**Baker's yeast proteome after 20 h of glucose starvation under respiration block, with or without a prior heat shock**

Haploid Saccharomyces cerevisiae grown in glucose medium were either given a brief heat shock (42 °C for 30 min, then 30 min recovery at 30 °C) or left untreated. Both were then moved to glucose-free medium containing antimycin A, which blocks mitochondrial respiration at complex III, and harvested 20 h later. Without respiration, cells entering glucose-starvation quiescence fail to switch on a stress-related gene program and survive poorly. A prior heat shock is meant to induce the environmental stress response, driven largely by the transcription factors Msn2 and Msn4, before glucose is withdrawn.

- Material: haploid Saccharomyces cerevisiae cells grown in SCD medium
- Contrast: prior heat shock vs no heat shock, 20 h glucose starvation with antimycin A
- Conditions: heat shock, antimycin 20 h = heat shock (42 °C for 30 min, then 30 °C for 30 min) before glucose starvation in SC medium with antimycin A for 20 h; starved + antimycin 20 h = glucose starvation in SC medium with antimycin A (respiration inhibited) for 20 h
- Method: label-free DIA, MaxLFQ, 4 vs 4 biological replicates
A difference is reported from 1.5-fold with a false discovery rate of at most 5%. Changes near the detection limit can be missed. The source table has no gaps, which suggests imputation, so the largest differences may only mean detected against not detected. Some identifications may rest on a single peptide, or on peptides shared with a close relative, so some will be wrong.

Of 3308 proteins compared, 107 were higher and 27 lower in “heat shock, antimycin 20 h” than in “starved + antimycin 20 h”.

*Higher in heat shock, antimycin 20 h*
symbol,description,fold,q
SSA4,Heat shock protein SSA4,67x,1e-06
HSP26,Heat shock protein 26,38x,2e-05
HSP30,30 kDa heat shock protein,30x,3e-07
FMP45,SUR7 family protein FMP45,16x,3e-05
ALD3,Aldehyde dehydrogenase [NAD(P)+] 2,15x,4e-06
BNA2,"Indoleamine 2,3-dioxygenase",11x,1e-05
HSP104,Heat shock protein 104,10x,1e-06
YNL194C,Uncharacterized plasma membrane protein YNL194C,10x,2e-05
YNR034W-A,Uncharacterized protein YNR034W-A,9.7x,0.0002
BTN2,Protein BTN2,8.5x,0.001
CTT1,,7.6x,2e-05
GND2,"6-phosphogluconate dehydrogenase, decarboxylating 2",7.5x,0.0002
RGI1,,7.2x,3e-05
HSP42,Heat shock protein 42,6.8x,3e-05
TMA10,Translation machinery-associated protein 10,6.7x,0.009
HSP12,12 kDa heat shock protein,6.7x,0.0008
RTC3,Restriction of telomere capping protein 3,6x,0.0009
HSP82,ATP-dependent molecular chaperone HSP82,5.9x,3e-05
TKL2,Transketolase 2,5.8x,3e-05
HSP78,"Heat shock protein 78, mitochondrial",5.6x,3e-06
STF2,ATPase-stabilizing factor 15 kDa protein,5.4x,3e-05
SOL4,6-phosphogluconolactonase 4,4.9x,3e-05
TFS1,Carboxypeptidase Y inhibitor,4.8x,0.005
HXT5,Probable glucose transporter HXT5,4.8x,0.005
CYC7,Cytochrome c isoform 2,4.1x,0.0002
TMC1,AN1-type zinc finger protein TMC1,4.1x,0.004
AIM17,Probable oxidoreductase AIM17,4x,1e-05
GRE3,NADPH-dependent aldose reductase GRE3,3.9x,8e-05
APJ1,J domain-containing protein APJ1,3.9x,0.04
FES1,Hsp70 nucleotide exchange factor FES1,3.8x,0.0001
TSL1,Trehalose synthase complex regulatory subunit TSL1,3.8x,1e-05
THI20,Hydroxymethylpyrimidine/phosphomethylpyrimidine kinase THI20,3.7x,0.003
PGM2,Phosphoglucomutase 2,3.6x,0.0003
DCS2,Inactive diphosphatase DCS2,3.6x,0.0003
YJR096W,Uncharacterized oxidoreductase YJR096W,3.4x,0.0002
GPM2,Phosphoglycerate mutase 2,3.2x,0.004
FMP16,"Protein FMP16, mitochondrial",3.1x,0.002
YOR289W,Uncharacterized protein YOR289W,3.1x,0.0003
OYE3,NADPH dehydrogenase 3,3.1x,0.0006
OPI10,Protein OPI10,3x,0.001
HSP31,Glutathione-independent glyoxalase HSP31,3x,0.0005
ERO1,Endoplasmic oxidoreductin-1,3x,0.001
IGD1,Inhibitor of glycogen debranching 1,3x,0.003
PAI3,Protease A inhibitor 3,3x,0.02
CPR6,Peptidyl-prolyl cis-trans isomerase CPR6,2.9x,0.0003
YGR250C,Uncharacterized RNA-binding protein YGR250C,2.9x,0.0002
UIP4,ULP1-interacting protein 4,2.9x,0.0007
BDH2,Probable diacetyl reductase [(R)-acetoin forming] 2,2.8x,0.0004
ZPR1,Zinc finger chaperone ZPR1,2.7x,0.0001
PIN3,[PSI+] inducibility protein 3,2.7x,0.007
SIS1,Protein SIS1,2.7x,0.002
STR3,Cystathionine beta-lyase,2.7x,0.0002
CUZ1,CDC48-associated ubiquitin-like/zinc finger protein 1,2.6x,0.0001
RTN2,Reticulon-like protein 2,2.5x,0.0005
AMS1,Alpha-mannosidase,2.5x,0.0004
ATG8,,2.5x,0.001
PNC1,Nicotinamidase,2.5x,0.008
MSC1,Meiotic sister chromatid recombination protein 1,2.5x,0.005
HXK1,Hexokinase-1,2.5x,0.0009
KAR2,Endoplasmic reticulum chaperone BiP,2.4x,0.0002
YGR127W,Uncharacterized protein YGR127W,2.4x,0.009
NQM1,Transaldolase NQM1,2.4x,0.0003
MAG1,DNA-3-methyladenine glycosylase,2.3x,0.004
IKS1,Probable serine/threonine-protein kinase IKS1,2.2x,0.03
NTH1,Cytosolic neutral trehalase,2.2x,4e-05
TDH1,Glyceraldehyde-3-phosphate dehydrogenase 1,2.2x,0.01
SIL1,Nucleotide exchange factor SIL1,2.2x,0.003
YDL124W,NADPH-dependent alpha-keto amide reductase,2.2x,0.003
TPS1,"Alpha,alpha-trehalose-phosphate synthase [UDP-forming] 56 kDa subunit",2.2x,0.009
GCV1,"Aminomethyltransferase, mitochondrial",2.2x,0.0006
GCY1,Glycerol 2-dehydrogenase (NADP(+)),2.1x,0.001
SSE2,Heat shock protein homolog SSE2,2.1x,0.002
PHM7,Phosphate metabolism protein 7,2.1x,0.02
DIA1,Protein DIA1,2.1x,0.009
YPR127W,Putative pyridoxal reductase,2.1x,0.002
YMR090W,UPF0659 protein YMR090W,2.1x,0.003
SSA1,Heat shock protein SSA1,2.1x,0.02
YMR196W,Uncharacterized protein YMR196W,2x,0.003
ADE17,Bifunctional purine biosynthesis protein ADE17,2x,0.008
GLK1,Glucokinase-1,2x,0.02
MDJ1,"DnaJ homolog 1, mitochondrial",2x,0.003
SDS24,,1.9x,0.002
MTD1,Methylenetetrahydrofolate dehydrogenase [NAD(+)],1.9x,0.008
OM45,Mitochondrial outer membrane protein OM45,1.8x,0.02
MPD1,Protein disulfide-isomerase MPD1,1.8x,0.009
ECM29,Proteasome component ECM29,1.8x,0.008
CPR2,Peptidyl-prolyl cis-trans isomerase B,1.8x,0.01
TSA1,Peroxiredoxin TSA1,1.7x,0.02
TPO4,Polyamine transporter 4,1.7x,0.01
GLO1,Glyoxalase I,1.7x,0.03
GOR1,Glyoxylate reductase 1,1.7x,0.02
VPS21,Vacuolar protein sorting-associated protein 21,1.7x,0.003
NNR2,ATP-dependent (S)-NAD(P)H-hydrate dehydratase,1.7x,0.01
PCL7,PHO85 cyclin-7,1.7x,0.01
SNZ1,Pyridoxal 5'-phosphate synthase subunit SNZ1,1.7x,0.007
FMS1,Polyamine oxidase FMS1,1.7x,0.009
UGA1,4-aminobutyrate aminotransferase,1.7x,0.05
YPL247C,WD repeat-containing protein YPL247C,1.6x,0.005
TPS2,Trehalose-phosphatase,1.6x,0.01
EMI2,Putative glucokinase-2,1.6x,0.02
PRX1,"Peroxiredoxin PRX1, mitochondrial",1.6x,0.03
ATG20,,1.6x,0.02
GDH2,NAD-specific glutamate dehydrogenase,1.6x,0.02
NPL4,Nuclear protein localization protein 4,1.6x,0.03
YDR262W,FAS1 domain-containing protein YDR262W,1.6x,0.01
CLP1,,1.5x,0.03
FMN1,Riboflavin kinase,1.5x,0.02

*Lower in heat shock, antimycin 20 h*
gene_name,protein,fold,q
VHT1,Vitamin H transporter,4.5x,0.0003
ITR1,Myo-inositol transporter 1,4.4x,3e-05
BAP3,Valine amino-acid permease,3.4x,0.0003
INA1,,3.1x,0.0008
ZRT1,Zinc-regulated transporter 1,3.1x,0.003
AIM41,,2.8x,0.002
STE2,,2.8x,0.002
FET4,Low-affinity Fe(2+) transport protein,2.5x,0.01
SPE1,Ornithine decarboxylase,2.5x,0.001
ASH1,Transcriptional regulatory protein ASH1,2.3x,0.002
GAP1,General amino-acid permease GAP1,2.3x,0.01
LYP1,Lysine-specific permease,2.3x,0.0003
FCY2,Purine-cytosine permease FCY2,2.2x,0.01
FUI1,Uridine permease,2.1x,0.04
SAM3,S-adenosylmethionine permease SAM3,2.1x,0.0008
HNM1,Choline transporter,2.1x,0.04
TNA1,High-affinity nicotinic acid transporter,2.1x,0.006
PTR2,Peptide transporter PTR2,2.1x,0.02
GNP1,High-affinity glutamine permease,2x,0.002
STE6,Alpha-factor-transporting ATPase,2x,0.02
GDS1,Protein GDS1,2x,0.05
TAT1,Valine/tyrosine/tryptophan amino-acid permease 1,1.9x,0.004
RSM18,,1.7x,0.009
MSN4,Zinc finger protein MSN4,1.7x,0.04
MSG5,Tyrosine-protein phosphatase MSG5,1.7x,0.03
BAP2,Leu/Val/Ile amino-acid permease,1.6x,0.02
DOT6,Transcriptional regulatory protein DOT6,1.6x,0.01

Chaperones and heat shock proteins (SSA4, HSP26, HSP104, HSP42, HSP82, HSP78) and classic stress-response targets such as CTT1, HSP12, TPS2 and GRE3 are higher in pre-heat-shocked cells, along with pentose phosphate pathway isoforms (GND2, SOL4, TKL2). Lower proteins are mostly plasma membrane nutrient permeases and transporters (GAP1, BAP2, BAP3, LYP1, ITR1, ZRT1, FUI1), consistent with stress-triggered removal of transporters from the cell surface. The heat shock was applied before starvation began, so these differences reflect its lasting effect over 20 h rather than the acute heat response.